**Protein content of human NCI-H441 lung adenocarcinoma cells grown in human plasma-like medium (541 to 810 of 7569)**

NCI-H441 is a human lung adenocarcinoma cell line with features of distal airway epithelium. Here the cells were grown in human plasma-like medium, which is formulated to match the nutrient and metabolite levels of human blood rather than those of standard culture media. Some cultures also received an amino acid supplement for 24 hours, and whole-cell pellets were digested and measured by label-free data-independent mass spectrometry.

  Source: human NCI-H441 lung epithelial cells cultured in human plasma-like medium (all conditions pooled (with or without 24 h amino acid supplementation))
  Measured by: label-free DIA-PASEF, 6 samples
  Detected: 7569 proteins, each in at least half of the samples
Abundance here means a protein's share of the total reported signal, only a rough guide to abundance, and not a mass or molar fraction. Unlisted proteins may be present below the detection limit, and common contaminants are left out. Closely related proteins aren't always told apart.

Rank,Gene,Protein id,Name,Share (ppm)
541,SLC25A24,Q6NUK1,Mitochondrial adenyl nucleotide antiporter SLC25A24,380
542,EIF3H,O15372,Eukaryotic translation initiation factor 3 subunit H,380
543,ADK,P55263,Adenosine kinase,380
544,PGD,P52209,"6-phosphogluconate dehydrogenase, decarboxylating",380
545,NASP,P49321,Nuclear autoantigenic sperm protein,380
546,PYCR1,P32322,"Pyrroline-5-carboxylate reductase 1, mitochondrial",380
547,H1-0,P07305,Histone H1.0,380
548,NONO,Q15233,Non-POU domain-containing octamer-binding protein,380
549,GLRX3,O76003,Glutaredoxin-3,380
550,SSB,P05455,Lupus La protein,380
551,PSMD3,O43242,26S proteasome non-ATPase regulatory subunit 3,380
552,GNAI3,P08754,Guanine nucleotide-binding protein G(i) subunit alpha-3,380
553,TGM2,P21980,Protein-glutamine gamma-glutamyltransferase 2,380
554,SLC25A13,Q9UJS0,"Electrogenic aspartate/glutamate antiporter SLC25A13, mitochondrial",380
555,ASAH1,Q13510,Acid ceramidase,380
556,RPL9,P32969,Large ribosomal subunit protein uL6,380
557,SCARB2,Q14108,Lysosome membrane protein 2,380
558,DUT,P33316,"Deoxyuridine 5'-triphosphate nucleotidohydrolase, mitochondrial",380
559,UGP2,Q16851,UTP--glucose-1-phosphate uridylyltransferase,370
560,SCP2,P22307,Sterol carrier protein 2,370
561,SRP9,P49458,Signal recognition particle 9 kDa protein,370
562,RPS24,P62847,Small ribosomal subunit protein eS24,370
563,COPB2,P35606,Coatomer subunit beta',370
564,KARS1,Q15046,Lysine--tRNA ligase,370
565,PON2,Q15165,Serum paraoxonase/arylesterase 2,370
566,PCNA,P12004,Proliferating cell nuclear antigen,370
567,TMED9,Q9BVK6,Transmembrane emp24 domain-containing protein 9,370
568,UQCRFS1,P47985,"Cytochrome b-c1 complex subunit Rieske, mitochondrial",370
569,TFG,Q92734,Protein TFG,370
570,ACAT1,P24752,"Acetyl-CoA acetyltransferase, mitochondrial",370
571,ISG15,P05161,Ubiquitin-like protein ISG15,370
572,PDAP1,Q13442,28 kDa heat- and acid-stable phosphoprotein,370
573,VPS35,Q96QK1,Vacuolar protein sorting-associated protein 35,370
574,NUP93,Q8N1F7,Nuclear pore complex protein Nup93,370
575,RPL35A,P18077,Large ribosomal subunit protein eL33,360
576,MCM2,P49736,DNA replication licensing factor MCM2,360
577,SPCS2,Q15005,Signal peptidase complex subunit 2,360
578,ACTR3,P61158,Actin-related protein 3,360
579,DYNC1H1,Q14204,Cytoplasmic dynein 1 heavy chain 1,360
580,RAD23B,P54727,UV excision repair protein RAD23 homolog B,360
581,TMEM33,P57088,Transmembrane protein 33,360
582,CCT5,P48643,T-complex protein 1 subunit epsilon,360
583,CPNE1,Q99829,Copine-1,360
584,SEC31A,O94979,Protein transport protein Sec31A,360
585,CNDP2,Q96KP4,Cytosolic non-specific dipeptidase,360
586,GSN,P06396,Gelsolin,350
587,CISD2,Q8N5K1,CDGSH iron-sulfur domain-containing protein 2,350
588,SLC16A3,O15427,Monocarboxylate transporter 4,350
589,PSMA4,P25789,Proteasome subunit alpha type-4,350
590,EMD,P50402,Emerin,350
591,NSUN2,Q08J23,RNA cytosine C(5)-methyltransferase NSUN2,350
592,SF3B3,Q15393,Splicing factor 3B subunit 3,350
593,SDHB,P21912,"Succinate dehydrogenase [ubiquinone] iron-sulfur subunit, mitochondrial",350
594,PFKP,Q01813,"ATP-dependent 6-phosphofructokinase, platelet type",350
595,LPCAT1,Q8NF37,Lysophosphatidylcholine acyltransferase 1,350
596,CAV1,Q03135,Caveolin-1,350
597,GNPNAT1,Q96EK6,Glucosamine 6-phosphate N-acetyltransferase,350
598,F11R,Q9Y624,Junctional adhesion molecule A,350
599,SLC1A5,Q15758,Neutral amino acid transporter B(0),350
600,TPD52L2,O43399,Tumor protein D54,350
601,NUDT5,Q9UKK9,ADP-sugar pyrophosphatase,350
602,SNRNP70,P08621,U1 small nuclear ribonucleoprotein 70 kDa,350
603,SRSF2,Q01130,Serine/arginine-rich splicing factor 2,340
604,NPC2,P61916,NPC intracellular cholesterol transporter 2,340
605,STT3A,P46977,Dolichyl-diphosphooligosaccharide--protein glycosyltransferase subunit STT3A,340
606,TPD52,P55327,Tumor protein D52,340
607,DAZAP1,Q96EP5,DAZ-associated protein 1,340
608,VPS4B,O75351,Vacuolar protein sorting-associated protein 4B,340
609,PSMD13,Q9UNM6,26S proteasome non-ATPase regulatory subunit 13,340
610,SF3B1,O75533,Splicing factor 3B subunit 1,340
611,ATP5F1C,P36542,"ATP synthase F(1) complex subunit gamma, mitochondrial",340
612,PFDN2,Q9UHV9,Prefoldin subunit 2,340
613,RHOC,P08134,Rho-related GTP-binding protein RhoC,340
614,ARF1,P84077,ADP-ribosylation factor 1,340
615,LACTB2,Q53H82,Endoribonuclease LACTB2,340
616,PNP,P00491,Purine nucleoside phosphorylase,340
617,TFAM,Q00059,"Transcription factor A, mitochondrial",340
618,NUTF2,P61970,Nuclear transport factor 2,340
619,CYCS,P99999,Cytochrome c,340
620,HADH,Q16836,"Hydroxyacyl-coenzyme A dehydrogenase, mitochondrial",340
621,CARS1,P49589,"Cysteine--tRNA ligase, cytoplasmic",340
622,ACO2,Q99798,"Aconitate hydratase, mitochondrial",340
623,ACTN1,P12814,Alpha-actinin-1,330
624,GALM,Q96C23,Galactose mutarotase,330
625,MARS1,P56192,"Methionine--tRNA ligase, cytoplasmic",330
626,NIBAN2,Q96TA1,Protein Niban 2,330
627,PRPS1,P60891,Ribose-phosphate pyrophosphokinase 1,330
628,AKR7A2,O43488,Aflatoxin B1 aldehyde reductase member 2,330
629,CTPS1,P17812,CTP synthase 1,330
630,GRPEL1,Q9HAV7,"GrpE protein homolog 1, mitochondrial",330
631,ALCAM,Q13740,CD166 antigen,330
632,SRP68,Q9UHB9,Signal recognition particle subunit SRP68,330
633,LAMP1,P11279,Lysosome-associated membrane glycoprotein 1,330
634,EIF3B,P55884,Eukaryotic translation initiation factor 3 subunit B,330
635,HADHA,P40939,"Trifunctional enzyme subunit alpha, mitochondrial",330
636,ANP32B,Q92688,Acidic leucine-rich nuclear phosphoprotein 32 family member B,330
637,TES,Q9UGI8,Testin,330
638,ALDOC,P09972,Fructose-bisphosphate aldolase C,330
639,NDUFV2,P19404,"NADH dehydrogenase [ubiquinone] flavoprotein 2, mitochondrial",330
640,LARS1,Q9P2J5,"Leucine--tRNA ligase, cytoplasmic",330
641,EPRS1,P07814,Bifunctional glutamate/proline--tRNA ligase,330
642,ARCN1,P48444,Coatomer subunit delta,330
643,PPA2,Q9H2U2,"Inorganic pyrophosphatase 2, mitochondrial",330
644,GLO1,Q04760,Lactoylglutathione lyase,330
645,TXNDC12,O95881,Thioredoxin domain-containing protein 12,330
646,DHFR,P00374,Dihydrofolate reductase,330
647,CCDC71,Q8IV32,Coiled-coil domain-containing protein 71,320
648,PSMD11,O00231,26S proteasome non-ATPase regulatory subunit 11,320
649,AK1,P00568,Adenylate kinase isoenzyme 1,320
650,SYNGR2,O43760,Synaptogyrin-2,320
651,ELOB,Q15370,Elongin-B,320
652,CDK1,P06493,Cyclin-dependent kinase 1,320
653,SKP1,P63208,S-phase kinase-associated protein 1,320
654,JUP,P14923,Junction plakoglobin,320
655,MAP4,P27816,Microtubule-associated protein 4,320
656,ATP5MK,Q96IX5,"ATP synthase F(0) complex subunit k, mitochondrial",320
657,PSMA6,P60900,Proteasome subunit alpha type-6,320
658,ATP5PB,P24539,"ATP synthase peripheral stalk subunit b, mitochondrial",320
659,SSR4,P51571,Translocon-associated protein subunit delta,320
660,ATAD3A,Q9NVI7,ATPase family AAA domain-containing protein 3A,320
661,KPNA6,O60684,Importin subunit alpha-7,320
662,PYCR2,Q96C36,Pyrroline-5-carboxylate reductase 2,320
663,CYB5R3,P00387,NADH-cytochrome b5 reductase 3,320
664,SNRPGP15/SNRPG,A8MWD9,Putative small nuclear ribonucleoprotein G-like protein 15,320
665,EIF4G1,Q04637,Eukaryotic translation initiation factor 4 gamma 1,320
666,SERBP1,Q8NC51,SERPINE1 mRNA-binding protein 1,320
667,VARS1,P26640,Valine--tRNA ligase,320
668,SF3B2,Q13435,Splicing factor 3B subunit 2,320
669,UBE2L3,P68036,Ubiquitin-conjugating enzyme E2 L3,310
670,PSMD9,O00233,26S proteasome non-ATPase regulatory subunit 9,310
671,EIF2S1,P05198,Eukaryotic translation initiation factor 2 subunit 1,310
672,NCEH1,Q6PIU2,Neutral cholesterol ester hydrolase 1,310
673,FASN,P49327,Fatty acid synthase,310
674,KIF11,P52732,Kinesin-like protein KIF11,310
675,MCM6,Q14566,DNA replication licensing factor MCM6,310
676,RPL29,P47914,Large ribosomal subunit protein eL29,310
677,RPA1,P27694,Replication protein A 70 kDa DNA-binding subunit,310
678,ARF4,P18085,ADP-ribosylation factor 4,310
679,FKBP1A,P62942,Peptidyl-prolyl cis-trans isomerase FKBP1A,310
680,RPS26,P62854,Small ribosomal subunit protein eS26,310
681,SARS1,P49591,"Serine--tRNA ligase, cytoplasmic",310
682,DYNLRB1,Q9NP97,Dynein light chain roadblock-type 1,310
683,ANXA11,P50995,Annexin A11,310
684,ANXA7,P20073,Annexin A7,310
685,PRDX4,Q13162,Peroxiredoxin-4,310
686,ATP5PO,P48047,"ATP synthase peripheral stalk subunit OSCP, mitochondrial",310
687,BCL2L2,Q92843,Bcl-2-like protein 2,310
688,CDC37,Q16543,Hsp90 co-chaperone Cdc37,310
689,LMAN2,Q12907,Vesicular integral-membrane protein VIP36,310
690,DNAJA3,Q96EY1,"DnaJ homolog subfamily A member 3, mitochondrial",300
691,NUDT21,O43809,Cleavage and polyadenylation specificity factor subunit 5,300
692,DHX15,O43143,ATP-dependent RNA helicase DHX15,300
693,GLS,O94925,"Glutaminase kidney isoform, mitochondrial",300
694,DNAJB1,P25685,DnaJ homolog subfamily B member 1,300
695,SLC7A5,Q01650,Large neutral amino acids transporter small subunit 1,300
696,PSMA3,P25788,Proteasome subunit alpha type-3,300
697,PSMA2,P25787,Proteasome subunit alpha type-2,300
698,GCN1,Q92616,Stalled ribosome sensor GCN1,300
699,EIF3I,Q13347,Eukaryotic translation initiation factor 3 subunit I,300
700,GSTK1,Q9Y2Q3,Glutathione S-transferase kappa 1,300
701,DYNLL1,P63167,"Dynein light chain 1, cytoplasmic",300
702,ARF6,P62330,ADP-ribosylation factor 6,300
703,WARS1,P23381,"Tryptophan--tRNA ligase, cytoplasmic",300
704,CAPN2,P17655,Calpain-2 catalytic subunit,300
705,SEC61B,P60468,Protein transport protein Sec61 subunit beta,300
706,DDX3X,O00571,ATP-dependent RNA helicase DDX3X,300
707,PUF60,Q9UHX1,Poly(U)-binding-splicing factor PUF60,300
708,EIF5B,O60841,Eukaryotic translation initiation factor 5B,300
709,PSMB2,P49721,Proteasome subunit beta type-2,290
710,PRDX2,P32119,Peroxiredoxin-2,290
711,FARSB,Q9NSD9,Phenylalanine--tRNA ligase beta subunit,290
712,IPO7,O95373,Importin-7,290
713,TRIM25,Q14258,E3 ubiquitin/ISG15 ligase TRIM25,290
714,DECR1,Q16698,"2,4-dienoyl-CoA reductase [(3E)-enoyl-CoA-producing], mitochondrial",290
715,MANF,P55145,Mesencephalic astrocyte-derived neurotrophic factor,290
716,RBM4,Q9BWF3,RNA-binding protein 4,290
717,DLAT,P10515,"Dihydrolipoyllysine-residue acetyltransferase component of pyruvate dehydrogenase complex, mitochondrial",290
718,PDHA1,P08559,"Pyruvate dehydrogenase E1 component subunit alpha, somatic form, mitochondrial",290
719,API5,Q9BZZ5,Apoptosis inhibitor 5,290
720,ADH5,P11766,Alcohol dehydrogenase class-3,290
721,EIF4E,P06730,Eukaryotic translation initiation factor 4E,290
722,PRMT5,O14744,Protein arginine N-methyltransferase 5,290
723,AKR1A1,P14550,Aldo-keto reductase family 1 member A1,290
724,TM9SF4,Q92544,Transmembrane 9 superfamily member 4,290
725,TM9SF3,Q9HD45,Transmembrane 9 superfamily member 3,290
726,ECI1,P42126,"Enoyl-CoA delta isomerase 1, mitochondrial",290
727,CAB39,Q9Y376,Calcium-binding protein 39,290
728,DSG2,Q14126,Desmoglein-2,290
729,APMAP,Q9HDC9,Adipocyte plasma membrane-associated protein,290
730,GET3,O43681,ATPase GET3,290
731,UPP1,Q16831,Uridine phosphorylase 1,290
732,MTDH,Q86UE4,Protein LYRIC,290
733,PPIF,P30405,"Peptidyl-prolyl cis-trans isomerase F, mitochondrial",290
734,PDXK,O00764,Pyridoxal kinase,290
735,GAR1,Q9NY12,H/ACA ribonucleoprotein complex subunit 1,280
736,IPO4,Q8TEX9,Importin-4,280
737,LAP3,P28838,Cytosol aminopeptidase,280
738,ACO1,P21399,Cytoplasmic aconitate hydratase,280
739,MCTS1,Q9ULC4,Malignant T-cell-amplified sequence 1,280
740,RBM3,P98179,RNA-binding protein 3,280
741,PSMA5,P28066,Proteasome subunit alpha type-5,280
742,PSMD6,Q15008,26S proteasome non-ATPase regulatory subunit 6,280
743,ARL1,P40616,ADP-ribosylation factor-like protein 1,280
744,SEC61A1,P61619,Protein transport protein Sec61 subunit alpha isoform 1,280
745,SNRPD1,P62314,Small nuclear ribonucleoprotein Sm D1,280
746,SNRPA1,P09661,U2 small nuclear ribonucleoprotein A',280
747,DPP3,Q9NY33,Dipeptidyl peptidase 3,280
748,CTBP1,Q13363,C-terminal-binding protein 1,280
749,HSD17B10,Q99714,3-hydroxyacyl-CoA dehydrogenase type-2,280
750,LMNB2,Q03252,Lamin-B2,280
751,DLST,P36957,"Dihydrolipoyllysine-residue succinyltransferase component of 2-oxoglutarate dehydrogenase complex, mitochondrial",280
752,UBE2M,P61081,NEDD8-conjugating enzyme Ubc12,280
753,EIF4A3,P38919,Eukaryotic initiation factor 4A-III,280
754,HNRNPDL,O14979,Heterogeneous nuclear ribonucleoprotein D-like,280
755,PSMC6,P62333,26S proteasome regulatory subunit 10B,280
756,SEPTIN7,Q16181,Septin-7,280
757,TSFM,P43897,"Elongation factor Ts, mitochondrial",270
758,DTYMK,P23919,Thymidylate kinase,270
759,S100A13,Q99584,Protein S100-A13,270
760,STK24,Q9Y6E0,Serine/threonine-protein kinase 24,270
761,RCN1,Q15293,Reticulocalbin-1,270
762,UFM1,P61960,Ubiquitin-fold modifier 1,270
763,ESYT1,Q9BSJ8,Extended synaptotagmin-1,270
764,GOT1,P17174,"Aspartate aminotransferase, cytoplasmic",270
765,ESYT2,A0FGR8,Extended synaptotagmin-2,270
766,FUCA1,P04066,Tissue alpha-L-fucosidase,270
767,DERL1,Q9BUN8,Derlin-1,270
768,SMARCC2,Q8TAQ2,SWI/SNF complex subunit SMARCC2,270
769,PAFAH1B1,P43034,Platelet-activating factor acetylhydrolase IB subunit beta,270
770,ARPC3,O15145,Actin-related protein 2/3 complex subunit 3,270
771,UGGT1,Q9NYU2,UDP-glucose:glycoprotein glucosyltransferase 1,270
772,OGDH,Q02218,2-oxoglutarate dehydrogenase complex component E1,270
773,DHRS9,Q9BPW9,Dehydrogenase/reductase SDR family member 9,270
774,NAP1L4,Q99733,Nucleosome assembly protein 1-like 4,260
775,HEXB,P07686,Beta-hexosaminidase subunit beta,260
776,B2M,P61769,Beta-2-microglobulin,260
777,SRP14,P37108,Signal recognition particle 14 kDa protein,260
778,COX4I1,P13073,"Cytochrome c oxidase subunit 4 isoform 1, mitochondrial",260
779,TTLL12,Q14166,Tubulin--tyrosine ligase-like protein 12,260
780,PPM1G,O15355,Protein phosphatase 1G,260
781,ITGB6,P18564,Integrin beta-6,260
782,KHSRP,Q92945,Far upstream element-binding protein 2,260
783,STT3B,Q8TCJ2,Dolichyl-diphosphooligosaccharide--protein glycosyltransferase subunit STT3B,260
784,PSMB6,P28072,Proteasome subunit beta type-6,260
785,SUCLG1,P53597,"Succinate--CoA ligase [ADP/GDP-forming] subunit alpha, mitochondrial",260
786,REEP5,Q00765,Receptor expression-enhancing protein 5,260
787,BCAP31,P51572,B-cell receptor-associated protein 31,260
788,ATP5ME,P56385,"ATP synthase F(0) complex subunit e, mitochondrial",260
789,GNS,P15586,N-acetylglucosamine-6-sulfatase,260
790,FAF2,Q96CS3,FAS-associated factor 2,260
791,CMBL,Q96DG6,Carboxymethylenebutenolidase homolog,260
792,CAT,P04040,Catalase,250
793,SDHA,P31040,"Succinate dehydrogenase [ubiquinone] flavoprotein subunit, mitochondrial",250
794,ATP5PD,O75947,"ATP synthase peripheral stalk subunit d, mitochondrial",250
795,FSCN1,Q16658,Fascin,250
796,EPS15,P42566,Epidermal growth factor receptor substrate 15,250
797,SGPL1,O95470,Sphingosine-1-phosphate lyase 1,250
798,MESD,Q14696,LRP chaperone MESD,250
799,MRTO4,Q9UKD2,mRNA turnover protein 4 homolog,250
800,FEN1,P39748,Flap endonuclease 1,250
801,DDAH1,O94760,"N(G),N(G)-dimethylarginine dimethylaminohydrolase 1",250
802,VPS29,Q9UBQ0,Vacuolar protein sorting-associated protein 29,250
803,RALB,P11234,Ras-related protein Ral-B,250
804,SURF4,O15260,Surfeit locus protein 4,250
805,USO1,O60763,General vesicular transport factor p115,250
806,DHCR24,Q15392,Delta(24)-sterol reductase,250
807,CEPT1,Q9Y6K0,Choline/ethanolaminephosphotransferase 1,250
808,PSMC1,P62191,26S proteasome regulatory subunit 4,250
809,RPL38,P63173,Large ribosomal subunit protein eL38,250
810,ARHGAP1,Q07960,Rho GTPase-activating protein 1,250